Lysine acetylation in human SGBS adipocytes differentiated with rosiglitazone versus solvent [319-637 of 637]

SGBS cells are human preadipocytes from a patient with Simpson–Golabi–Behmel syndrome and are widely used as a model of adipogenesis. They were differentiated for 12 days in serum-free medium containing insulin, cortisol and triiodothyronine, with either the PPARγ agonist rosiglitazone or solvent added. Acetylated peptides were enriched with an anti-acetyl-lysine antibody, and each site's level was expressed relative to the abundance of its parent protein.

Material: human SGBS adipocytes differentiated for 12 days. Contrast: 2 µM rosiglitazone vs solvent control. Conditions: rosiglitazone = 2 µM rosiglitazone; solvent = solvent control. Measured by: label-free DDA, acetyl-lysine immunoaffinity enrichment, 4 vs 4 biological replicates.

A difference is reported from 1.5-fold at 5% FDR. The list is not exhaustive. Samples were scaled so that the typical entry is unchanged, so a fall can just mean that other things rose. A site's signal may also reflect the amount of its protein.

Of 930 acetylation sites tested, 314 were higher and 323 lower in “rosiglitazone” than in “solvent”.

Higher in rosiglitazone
id	residue	name	fold	same_direction_in
HADHA_K531	K531	Trifunctional enzyme subunit alpha, mitochondrial	5.4×	4/4
HADHA_K534	K534	Trifunctional enzyme subunit alpha, mitochondrial	5.4×	4/4
ALDH1L1_K876	K876	Cytosolic 10-formyltetrahydrofolate dehydrogenase	5.3×	4/4
MDH2_K296	K296	Malate dehydrogenase, mitochondrial	5.2×	4/4
ACLY_K554	K554	ATP-citrate synthase	5.2×	4/4
IDH1_K233	K233	Isocitrate dehydrogenase	5.2×	4/4
PGD_K76	K76	6-phosphogluconate dehydrogenase, decarboxylating	5.2×	4/4
UCHL1_K123	K123	Ubiquitin carboxyl-terminal hydrolase isozyme L1	5.1×	4/4
YWHAG_K10	K10	14-3-3 protein gamma	5.1×	4/4
ALDOA_K342	K342	Fructose-bisphosphate aldolase A	5.1×	4/4
OXSM_K113	K113	3-oxoacyl-[acyl-carrier-protein] synthase, mitochondrial	5.1×	4/4
DLD_K410	K410	Dihydrolipoyl dehydrogenase, mitochondrial	5.1×	4/4
NDUFS3_K109	K109	NADH dehydrogenase [ubiquinone] iron-sulfur protein 3, mitochondrial	5×	4/4
ACTR3_K251	K251	Actin-related protein 3	5×	4/4
CYCS_K74	K74	Cytochrome c	5×	4/4
ALDOA_K111	K111	Fructose-bisphosphate aldolase A	4.9×	4/4
SPRYD4_K139	K139	SPRY domain-containing protein 4	4.8×	4/4
VIM_K294	K294	Vimentin	4.8×	4/4
IDH2_K106	K106	Isocitrate dehydrogenase	4.8×	4/4
ACOT2_K284	K284	Acyl-coenzyme A thioesterase 2, mitochondrial	4.8×	4/4
IDH2_K272	K272	Isocitrate dehydrogenase	4.8×	4/4
TUFM_K259	K259	Elongation factor Tu, mitochondrial	4.8×	4/4
NDUFS1_K499	K499	NADH-ubiquinone oxidoreductase 75 kDa subunit, mitochondrial	4.7×	4/4
MRPL47_K144	K144	Large ribosomal subunit protein uL29m	4.7×	4/4
ATP5F1B_K519	K519	ATP synthase subunit beta, mitochondrial	4.6×	4/4
MDH2_K314	K314	Malate dehydrogenase, mitochondrial	4.6×	4/4
ALDH9A1_K303	K303	4-trimethylaminobutyraldehyde dehydrogenase	4.6×	4/4
ALDOA_K108	K108	Fructose-bisphosphate aldolase A	4.6×	4/4
EEF1A1_K41	K41	Elongation factor 1-alpha 1	4.6×	4/4
MDH2_K307	K307	Malate dehydrogenase, mitochondrial	4.6×	4/4
MDH2_K279	K279	Malate dehydrogenase, mitochondrial	4.6×	4/4
ALDH1L1_K865	K865	Cytosolic 10-formyltetrahydrofolate dehydrogenase	4.5×	4/4
COX4I1_K67	K67	Cytochrome c oxidase subunit 4 isoform 1, mitochondrial	4.5×	4/4
FASN_K2471	K2471	Fatty acid synthase	4.5×	4/4
ALDH9A1_K310	K310	4-trimethylaminobutyraldehyde dehydrogenase	4.5×	4/4
SLC25A1_K147	K147	Tricarboxylate transport protein, mitochondrial	4.4×	4/4
FASN_K1429	K1429	Fatty acid synthase	4.4×	4/4
PCK2_K108	K108	Phosphoenolpyruvate carboxykinase	4.4×	4/4
PPA2_K69	K69	Inorganic pyrophosphatase 2, mitochondrial	4.4×	4/4
PSMC6_K206	K206	26S proteasome regulatory subunit 10B	4.3×	4/4
FASN_K1995	K1995	Fatty acid synthase	4.3×	4/4
ACLY_K259	K259	ATP-citrate synthase	4.3×	4/4
ACSS2_K222	K222	Acetyl-coenzyme A synthetase, cytoplasmic	4.3×	4/4
FABP4_K121	K121	Fatty acid-binding protein, adipocyte	4.2×	4/4
GATD3B_K233	K233	Putative glutamine amidotransferase-like class 1 domain-containing protein 3B, mitochondrial	4.2×	4/4
MDH2_K203	K203	Malate dehydrogenase, mitochondrial	4.2×	4/4
GPAM_K780	K780	Glycerol-3-phosphate acyltransferase 1, mitochondrial	4.2×	4/4
PTGR1_K289	K289	Prostaglandin reductase 1	4.2×	4/4
FASN_K1225	K1225	Fatty acid synthase	4.2×	4/4
MDH1_K179	K179	Malate dehydrogenase, cytoplasmic	4.1×	4/4
FABP5_K61	K61	Fatty acid-binding protein 5	4.1×	4/4
DBI_K53	K53	Acyl-CoA-binding protein	4×	4/4
FASN_K213	K213	Fatty acid synthase	4×	4/4
FAHD2A_K234	K234	Fumarylacetoacetate hydrolase domain-containing protein 2A	4×	4/4
UCHL1_K115	K115	Ubiquitin carboxyl-terminal hydrolase isozyme L1	4×	4/4
IDE_K192	K192	Insulin-degrading enzyme	3.9×	4/4
IDH1_K260	K260	Isocitrate dehydrogenase	3.9×	4/4
FASN_K1993	K1993	Fatty acid synthase	3.9×	4/4
GLUD1_K84	K84	Glutamate dehydrogenase 1, mitochondrial	3.9×	4/4
NDUFA10_K80	K80	NADH dehydrogenase [ubiquinone] 1 alpha subcomplex subunit 10, mitochondrial	3.8×	4/4
PGM1_K440	K440	Phosphoglucomutase-1	3.8×	4/4
FH_K502	K502	Fumarate hydratase, mitochondrial	3.7×	4/4
IDH2_K400	K400	Isocitrate dehydrogenase	3.7×	4/4
PHB2_K200	K200	Prohibitin-2	3.7×	4/4
IDH1_K87	K87	Isocitrate dehydrogenase	3.7×	4/4
SCP2_K479	K479	Sterol carrier protein 2	3.6×	4/4
ALDH6A1_K55	K55	Methylmalonate-semialdehyde/malonate-semialdehyde dehydrogenase [acylating], mitochondrial	3.6×	4/4
ME2_K26	K26	NAD-dependent malic enzyme, mitochondrial	3.6×	4/4
PEBP1_K179	K179	Phosphatidylethanolamine-binding protein 1	3.6×	4/4
HSP90AA1_K407	K407	Heat shock protein HSP 90-alpha	3.6×	4/4
HSPD1_K473	K473	60 kDa heat shock protein, mitochondrial	3.6×	3/3
EEF1A1_K255	K255	Elongation factor 1-alpha 1	3.5×	4/4
PDHA1_K336	K336	Pyruvate dehydrogenase E1 component subunit alpha, somatic form, mitochondrial	3.5×	4/4
SLC25A1_K190	K190	Tricarboxylate transport protein, mitochondrial	3.5×	4/4
CDK5_K56	K56	Cyclin-dependent kinase 5	3.4×	4/4
IVD_K78	K78	Isovaleryl-CoA dehydrogenase, mitochondrial	3.4×	4/4
SAT1_K26	K26	Diamine acetyltransferase 1	3.4×	4/4
ETFB_K116	K116	Electron transfer flavoprotein subunit beta	3.4×	4/4
DBI_K55	K55	Acyl-CoA-binding protein	3.4×	4/4
NDUFS1_K467	K467	NADH-ubiquinone oxidoreductase 75 kDa subunit, mitochondrial	3.4×	4/4
HADHA_K383	K383	Trifunctional enzyme subunit alpha, mitochondrial	3.3×	4/4
HADHA_K505	K505	Trifunctional enzyme subunit alpha, mitochondrial	3.3×	4/4
ATP5F1B_K133	K133	ATP synthase subunit beta, mitochondrial	3.3×	4/4
STOML2_K233	K233	Stomatin-like protein 2, mitochondrial	3.3×	4/4
EEF1A1_K392	K392	Elongation factor 1-alpha 1	3.2×	4/4
ATP5F1D_K136	K136	ATP synthase subunit delta, mitochondrial	3.2×	4/4
RELA_K122	K122	Transcription factor p65	3.2×	4/4
PNPT1_K250	K250	Polyribonucleotide nucleotidyltransferase 1, mitochondrial	3.2×	4/4
KHSRP_K109	K109	Far upstream element-binding protein 2	3.1×	3/3
PGAM1_K100	K100	Phosphoglycerate mutase 1	3.1×	4/4
CLIC4_K24	K24	Chloride intracellular channel protein 4	3.1×	4/4
ATP5PF_K99	K99	ATP synthase-coupling factor 6, mitochondrial	3×	4/4
EIF3F_K238	K238	Eukaryotic translation initiation factor 3 subunit F	3×	3/3
ALDOA_K230	K230	Fructose-bisphosphate aldolase A	3×	4/4
HIBCH_K162	K162	3-hydroxyisobutyryl-CoA hydrolase, mitochondrial	3×	4/4
FHL1_K86	K86	Four and a half LIM domains protein 1	3×	4/4
ATP5F1C_K79	K79	ATP synthase subunit gamma, mitochondrial	2.9×	4/4
PDHB_K336	K336	Pyruvate dehydrogenase E1 component subunit beta, mitochondrial	2.9×	4/4
LDHB_K58	K58	L-lactate dehydrogenase B chain	2.9×	4/4
NNT_K70	K70	NAD(P) transhydrogenase, mitochondrial	2.8×	4/4
PGK1_K220	K220	Phosphoglycerate kinase 1	2.8×	4/4
DBT_K440	K440	Lipoamide acyltransferase component of branched-chain alpha-keto acid dehydrogenase complex, mitochondrial	2.8×	4/4
SHMT2_K409	K409	Serine hydroxymethyltransferase, mitochondrial	2.8×	3/3
S100A4_K57	K57	Protein S100-A4	2.8×	4/4
PTRHD1_K134	K134	Putative peptidyl-tRNA hydrolase PTRHD1	2.8×	4/4
ADH1B_K331	K331	All-trans-retinol dehydrogenase	2.8×	4/4
MDH1_K103	K103	Malate dehydrogenase, cytoplasmic	2.7×	4/4
GSTK1_K144	K144	Glutathione S-transferase kappa 1	2.7×	4/4
NLN_K664	K664	Neurolysin, mitochondrial	2.7×	4/4
ALDH1L1_K882	K882	Cytosolic 10-formyltetrahydrofolate dehydrogenase	2.7×	4/4
ACLY_K538	K538	ATP-citrate synthase	2.7×	4/4
ATP5PB_K154	K154	ATP synthase F(0) complex subunit B1, mitochondrial	2.6×	4/4
RIDA_K97	K97	2-iminobutanoate/2-iminopropanoate deaminase	2.6×	4/4
ECI2_K359	K359	Enoyl-CoA delta isomerase 2	2.6×	4/4
ATP5PO_K158	K158	ATP synthase subunit O, mitochondrial	2.6×	4/4
HDDC3_K93	K93	Guanosine-3',5'-bis(diphosphate) 3'-pyrophosphohydrolase MESH1	2.6×	4/4
PRDX6_K125	K125	Peroxiredoxin-6	2.5×	4/4
ATP5PF_K105	K105	ATP synthase-coupling factor 6, mitochondrial	2.5×	4/4
FASN_K298	K298	Fatty acid synthase	2.5×	4/4
TKT_K281	K281	Transketolase	2.4×	4/4
ALDOA_K87	K87	Fructose-bisphosphate aldolase A	2.4×	3/3
SOD2_K134	K134	Superoxide dismutase	2.4×	4/4
FASN_K1582	K1582	Fatty acid synthase	2.4×	4/4
LDHB_K60	K60	L-lactate dehydrogenase B chain	2.4×	4/4
ASS1_K165	K165	Argininosuccinate synthase	2.3×	4/4
ATP5F1A_K123	K123	ATP synthase subunit alpha, mitochondrial	2.3×	4/4
ATP5PD_K85	K85	ATP synthase subunit d, mitochondrial	2.3×	4/4
PRDX6_K97	K97	Peroxiredoxin-6	2.3×	4/4
PNPT1_K246	K246	Polyribonucleotide nucleotidyltransferase 1, mitochondrial	2.3×	4/4
HSPD1_K389	K389	60 kDa heat shock protein, mitochondrial	2.2×	4/4
CCT3_K203	K203	T-complex protein 1 subunit gamma	2.2×	4/4
PARK7_K63	K63	Parkinson disease protein 7	2.2×	4/4
MECR_K290	K290	Enoyl-[acyl-carrier-protein] reductase, mitochondrial	2.2×	4/4
FASN_K1752	K1752	Fatty acid synthase	2.2×	4/4
ATP5PD_K95	K95	ATP synthase subunit d, mitochondrial	2.1×	4/4
ATP5PD_K117	K117	ATP synthase subunit d, mitochondrial	2.1×	4/4
PRDX2_K29	K29	Peroxiredoxin-2	2.1×	4/4
PGD_K265	K265	6-phosphogluconate dehydrogenase, decarboxylating	2.1×	4/4
TKT_K314	K314	Transketolase	2.1×	4/4
CCT4_K232	K232	T-complex protein 1 subunit delta	2.1×	4/4
ISOC1_K286	K286	Isochorismatase domain-containing protein 1	2×	4/4
PGAM1_K176	K176	Phosphoglycerate mutase 1	2×	4/4
FABP4_K101	K101	Fatty acid-binding protein, adipocyte	2×	4/4
HSD17B4_K644	K644	Peroxisomal multifunctional enzyme type 2	1.9×	4/4
SCP2_K534	K534	Sterol carrier protein 2	1.9×	4/4
YARS2_K296	K296	Tyrosine--tRNA ligase, mitochondrial	1.9×	3/3
ALDOA_K200	K200	Fructose-bisphosphate aldolase A	1.9×	4/4
LDHA_K57	K57	L-lactate dehydrogenase A chain	1.8×	4/4
YWHAZ_K85	K85	14-3-3 protein zeta/delta	1.8×	4/4
ANXA6_K370	K370	Annexin A6	1.8×	4/4
PRDX6_K122	K122	Peroxiredoxin-6	1.8×	4/4
EEF1A1_K439	K439	Elongation factor 1-alpha 1	1.8×	4/4
SOD2_K130	K130	Superoxide dismutase	1.7×	4/4
CLIC1_K131	K131	Chloride intracellular channel protein 1	1.7×	4/4
FASN_K673	K673	Fatty acid synthase	1.7×	4/4
RPS26_K70	K70	Small ribosomal subunit protein eS26	1.6×	3/3
RPS26_K66	K66	Small ribosomal subunit protein eS26	1.6×	3/3
TUFM_K241	K241	Elongation factor Tu, mitochondrial	1.6×	4/4
GAPDH_K194	K194	Glyceraldehyde-3-phosphate dehydrogenase	1.6×	4/4
DYNC1H1_K4283	K4283	Cytoplasmic dynein 1 heavy chain 1	1.6×	4/4
FASN_K1771	K1771	Fatty acid synthase	1.6×	4/4
XPNPEP1_K287	K287	Xaa-Pro aminopeptidase 1	1.6×	4/4
FABP4_K113	K113	Fatty acid-binding protein, adipocyte	1.6×	4/4
TKT_K11	K11	Transketolase	1.6×	4/4
NT5C_K146	K146	5'(3')-deoxyribonucleotidase, cytosolic type	1.5×	4/4

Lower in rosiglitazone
gene_or_accession	residue	protein	fold	same_direction_in
BRPF1_K897	K897	Peregrin	3.1×	2/2
ACTB_K61	K61	Actin, cytoplasmic 1	3.1×	4/4
MVP_K745	K745	Major vault protein	3.1×	3/3
PGK1_K75	K75	Phosphoglycerate kinase 1	3×	4/4
PLEC_K908	K908	Plectin	3×	4/4
ACTC1_K86	K86	Actin, alpha cardiac muscle 1	3×	4/4
H3C1_K10	K10	Histone H3.1	3×	4/4
RANBP9_K405	K405	Ran-binding protein 9	3×	4/4
MYH9_K1555	K1555	Myosin-9	3×	4/4
MYH9_K102	K102	Myosin-9	2.9×	4/4
FLNA_K1375	K1375	Filamin-A	2.9×	4/4
SPIDR_K113	K113	DNA repair-scaffolding protein	2.9×	4/4
CRYZL1_K299	K299	Quinone oxidoreductase-like protein 1	2.9×	4/4
FLNA_K1399	K1399	Filamin-A	2.9×	4/4
PKM_K305	K305	Pyruvate kinase PKM	2.9×	4/4
CCT7_K521	K521	T-complex protein 1 subunit eta	2.9×	2/2
GSTO1_K152	K152	Glutathione S-transferase omega-1	2.8×	4/4
ACTB_K215	K215	Actin, cytoplasmic 1	2.8×	4/4
MYH9_K1538	K1538	Myosin-9	2.8×	3/3
MYH9_K47	K47	Myosin-9	2.8×	4/4
FLNA_K2623	K2623	Filamin-A	2.8×	4/4
CSRP1_K161	K161	Cysteine and glycine-rich protein 1	2.8×	4/4
FLNA_K2559	K2559	Filamin-A	2.8×	4/4
KRT18_K317	K317	Keratin, type I cytoskeletal 18	2.7×	4/4
CAP1_K100	K100	Adenylyl cyclase-associated protein 1	2.7×	3/3
NUP205_K1508	K1508	Nuclear pore complex protein Nup205	2.7×	4/4
CNN2_K66	K66	Calponin-2	2.7×	4/4
RPS6_K211	K211	Small ribosomal subunit protein eS6	2.7×	4/4
GAPDH_K55	K55	Glyceraldehyde-3-phosphate dehydrogenase	2.7×	4/4
S100A6_K47	K47	Protein S100-A6	2.7×	4/4
GSTO1_K59	K59	Glutathione S-transferase omega-1	2.7×	4/4
TUBA4A_K370	K370	Tubulin alpha-4A chain	2.6×	4/4
CBR1_K198	K198	Carbonyl reductase	2.6×	4/4
RPL18A_K136	K136	Large ribosomal subunit protein eL20	2.6×	4/4
ALDH1L2_K57	K57	Mitochondrial 10-formyltetrahydrofolate dehydrogenase	2.6×	3/3
FLNA_K936	K936	Filamin-A	2.6×	4/4
ANXA2_K329	K329	Annexin A2	2.6×	4/4
GARS1_K501	K501	Glycine--tRNA ligase	2.6×	4/4
VIM_K334	K334	Vimentin	2.6×	4/4
H3C1_K15	K15	Histone H3.1	2.6×	4/4
UCHL1_K135	K135	Ubiquitin carboxyl-terminal hydrolase isozyme L1	2.6×	4/4
VIM_K235	K235	Vimentin	2.6×	4/4
VIM_K292	K292	Vimentin	2.6×	4/4
MT2A_K43	K43	Metallothionein-2	2.6×	2/2
PSMC4_K418	K418	26S proteasome regulatory subunit 6B	2.5×	4/4
VIM_K373	K373	Vimentin	2.5×	4/4
PSAT1_K318	K318	Phosphoserine aminotransferase	2.5×	4/4
ANXA1_K262	K262	Annexin A1	2.5×	4/4
FLNB_K93	K93	Filamin-B	2.5×	4/4
ACTN1_K649	K649	Alpha-actinin-1	2.5×	4/4
PKM_K151	K151	Pyruvate kinase PKM	2.5×	4/4
ACTB_K191	K191	Actin, cytoplasmic 1	2.5×	4/4
ENO1_K343	K343	Alpha-enolase	2.4×	4/4
MYH9_K1638	K1638	Myosin-9	2.4×	4/4
DCTD_K131	K131	Deoxycytidylate deaminase	2.4×	4/4
RAC1_K153	K153	Ras-related C3 botulinum toxin substrate 1	2.4×	4/4
MYH9_K1352	K1352	Myosin-9	2.4×	4/4
ATIC_K331	K331	Bifunctional purine biosynthesis protein ATIC	2.4×	4/4
ANXA2_K324	K324	Annexin A2	2.4×	4/4
PRKDC_K3302	K3302	DNA-dependent protein kinase catalytic subunit	2.4×	4/4
MCTS1_K51	K51	Malignant T-cell-amplified sequence 1	2.4×	4/4
GAPDH_K139	K139	Glyceraldehyde-3-phosphate dehydrogenase	2.4×	4/4
MYL6_K79	K79	Myosin light polypeptide 6	2.4×	4/4
MYH9_K989	K989	Myosin-9	2.4×	4/4
ANXA2_K47	K47	Annexin A2	2.3×	4/4
PKM_K162	K162	Pyruvate kinase PKM	2.3×	4/4
GAPDH_K145	K145	Glyceraldehyde-3-phosphate dehydrogenase	2.3×	4/4
FBXW2_K298	K298	F-box/WD repeat-containing protein 2	2.3×	4/4
WDR1_K256	K256	WD repeat-containing protein 1	2.3×	4/4
ANXA2_K88	K88	Annexin A2	2.3×	4/4
STX5_K128	K128	Syntaxin-5	2.3×	4/4
VIM_K97	K97	Vimentin	2.3×	4/4
MMADHC_K203	K203	Cobalamin trafficking protein CblD	2.3×	4/4
DPYSL2_K171	K171	Dihydropyrimidinase-related protein 2	2.2×	4/4
TPM4_K215	K215	Tropomyosin alpha-4 chain	2.2×	4/4
FLNA_K42	K42	Filamin-A	2.2×	4/4
PGLS_K235	K235	6-phosphogluconolactonase	2.2×	4/4
ANXA1_K257	K257	Annexin A1	2.2×	4/4
ANXA2_K104	K104	Annexin A2	2.2×	4/4
LMNA_K114	K114	Prelamin-A/C	2.2×	4/4
TAGLN2_K20	K20	Transgelin-2	2.2×	4/4
MYH10_K106	K106	Myosin-10	2.2×	4/4
ACTR2_K299	K299	Actin-related protein 2	2.2×	4/4
LMNA_K450	K450	Prelamin-A/C	2.2×	4/4
PLEC_K2903	K2903	Plectin	2.2×	3/3
FLNC_K113	K113	Filamin-C	2.2×	4/4
HSPB1_K123	K123	Heat shock protein beta-1	2.1×	4/4
CALM3_K22	K22	Calmodulin-3	2.1×	4/4
SEPTIN2_K116	K116	Septin-2	2.1×	4/4
GAPDH_K186	K186	Glyceraldehyde-3-phosphate dehydrogenase	2.1×	4/4
ETNPPL_K443	K443	Ethanolamine-phosphate phospho-lyase	2.1×	4/4
SPTBN1_K2241	K2241	Spectrin beta chain, non-erythrocytic 1	2.1×	3/3
CLIC1_K183	K183	Chloride intracellular channel protein 1	2.1×	4/4
ANXA2_K157	K157	Annexin A2	2.1×	4/4
ACTA2_K70	K70	Actin, aortic smooth muscle	2×	4/4
MYH9_K1387	K1387	Myosin-9	2×	4/4
GAPDH_K334	K334	Glyceraldehyde-3-phosphate dehydrogenase	2×	4/4
PGK1_K388	K388	Phosphoglycerate kinase 1	2×	4/4
PGK1_K382	K382	Phosphoglycerate kinase 1	2×	4/4
PGK1_K30	K30	Phosphoglycerate kinase 1	2×	4/4
ALDH1L2_K70	K70	Mitochondrial 10-formyltetrahydrofolate dehydrogenase	2×	4/4
MSN_K344	K344	Moesin	2×	4/4
GAPDH_K107	K107	Glyceraldehyde-3-phosphate dehydrogenase	2×	4/4
LMNA_K311	K311	Prelamin-A/C	2×	4/4
FLNB_K15	K15	Filamin-B	2×	4/4
ANXA2_K152	K152	Annexin A2	1.9×	4/4
SEPTIN11_K397	K397	Septin-11	1.9×	4/4
RPS25_K52	K52	Small ribosomal subunit protein eS25	1.9×	4/4
ANXA5_K76	K76	Annexin A5	1.9×	4/4
ANXA6_K478	K478	Annexin A6	1.9×	2/2
EZR_K254	K254	Ezrin	1.9×	4/4
CLIC1_K113	K113	Chloride intracellular channel protein 1	1.9×	4/4
CCT5_K176	K176	T-complex protein 1 subunit epsilon	1.8×	4/4
TUBA1A_K336	K336	Tubulin alpha-1A chain	1.8×	4/4
ENO1_K92	K92	Alpha-enolase	1.8×	4/4
NME2_K128	K128	Nucleoside diphosphate kinase B	1.8×	4/4
VIM_K188	K188	Vimentin	1.8×	4/4
ANXA2_K49	K49	Annexin A2	1.8×	4/4
PFKM_K630	K630	ATP-dependent 6-phosphofructokinase, muscle type	1.8×	4/4
GSTO1_K160	K160	Glutathione S-transferase omega-1	1.8×	4/4
MYBBP1A_K158	K158	Myb-binding protein 1A	1.8×	4/4
H3C1_K80	K80	Histone H3.1	1.8×	4/4
S100A6_K40	K40	Protein S100-A6	1.8×	4/4
SH3BGRL_K37	K37	Adapter SH3BGRL	1.8×	4/4
PNP_K211	K211	Purine nucleoside phosphorylase	1.8×	4/4
ACTN1_K502	K502	Alpha-actinin-1	1.7×	4/4
ANXA6_K483	K483	Annexin A6	1.7×	3/3
EEF1A1_K180	K180	Elongation factor 1-alpha 1	1.7×	4/4
LMNA_K265	K265	Prelamin-A/C	1.7×	4/4
EEF1A1_K179	K179	Elongation factor 1-alpha 1	1.7×	4/4
LGALS1_K29	K29	Galectin-1	1.7×	4/4
GAPDH_K215	K215	Glyceraldehyde-3-phosphate dehydrogenase	1.7×	4/4
CAND1_K574	K574	Cullin-associated NEDD8-dissociated protein 1	1.7×	4/4
GAPDH_K260	K260	Glyceraldehyde-3-phosphate dehydrogenase	1.7×	4/4
PFN1_K105	K105	Profilin-1	1.7×	4/4
MYH9_K1173	K1173	Myosin-9	1.7×	4/4
YWHAB_K160	K160	14-3-3 protein beta/alpha	1.7×	4/4
GAPDH_K259	K259	Glyceraldehyde-3-phosphate dehydrogenase	1.7×	4/4
PCBP3_K63	K63	Poly(rC)-binding protein 3	1.7×	4/4
CFL1_K112	K112	Cofilin-1	1.7×	4/4
WDR1_K115	K115	WD repeat-containing protein 1	1.7×	4/4
STAT1_K152	K152	Signal transducer and activator of transcription 1-alpha/beta	1.7×	4/4
GMDS_K322	K322	GDP-mannose 4,6 dehydratase	1.7×	4/4
UNC45A_K653	K653	Protein unc-45 homolog A	1.6×	4/4
LDHB_K119	K119	L-lactate dehydrogenase B chain	1.6×	4/4
PABPC1_K108	K108	Polyadenylate-binding protein 1	1.6×	4/4
MON2_K1423	K1423	Protein MON2 homolog	1.6×	4/4
CLIC1_K138	K138	Chloride intracellular channel protein 1	1.6×	4/4
ACTB_K326	K326	Actin, cytoplasmic 1	1.6×	4/4
PGAM1_K39	K39	Phosphoglycerate mutase 1	1.6×	4/4
HNRNPL_K475	K475	Heterogeneous nuclear ribonucleoprotein L	1.6×	4/4
ACTB_K328	K328	Actin, cytoplasmic 1	1.6×	4/4
LDHA_K118	K118	L-lactate dehydrogenase A chain	1.5×	4/4
ATP5PF_K41	K41	ATP synthase-coupling factor 6, mitochondrial	1.5×	4/4